2-5-oligoadenylate synthetase 1 (OAS1), Canis lupus

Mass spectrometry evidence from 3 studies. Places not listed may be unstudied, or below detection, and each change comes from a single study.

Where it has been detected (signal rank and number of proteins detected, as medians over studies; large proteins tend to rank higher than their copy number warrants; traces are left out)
endothelial colony-forming cells: #3600 of 7200 (1 study)

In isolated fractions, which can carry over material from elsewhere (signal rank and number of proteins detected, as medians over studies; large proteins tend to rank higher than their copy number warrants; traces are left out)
duodenum, mucus: #660 of 3300 (1 study)

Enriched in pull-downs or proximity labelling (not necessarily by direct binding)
claudin 10b pull-down vs GFP alone — anti-GFP pull-downs from MDCK-C7 cells expressing tagged human claudins or GFP — 2.8x (n=4)
claudin 16 pull-down vs GFP alone — anti-GFP pull-downs from MDCK-C7 cells expressing tagged human claudins or GFP — quantified only in Claudin 16 (n=3)